BT_2158 – Putative dehydrogenase in Bacteroides thetaiotaomicron

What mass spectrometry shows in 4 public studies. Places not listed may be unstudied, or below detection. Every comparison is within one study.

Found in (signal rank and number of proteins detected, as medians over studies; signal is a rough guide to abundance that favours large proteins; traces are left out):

cultured cells (Bacteroides thetaiotaomicron with Agathobacter rectalis) [rank 180 of 2000 (1 study)]
cultured cells [rank 240 of 1900 (4 studies, 100 to 300)]

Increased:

rokA (glucokinase) deletion vs wild type, in whole cells of Bacteroides thetaiotaomicron VPI-5482: 12-fold (n=5)
rokA deletion in ppGpp0 background vs ppGpp0 alone, in whole cells of Bacteroides thetaiotaomicron VPI-5482: 11-fold (n=6)

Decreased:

egg-white protein vs yeast protein as sole carbon source, in Bacteroides thetaiotaomicron VPI-5482 cultures in minimal medium: 3.6-fold (n=4)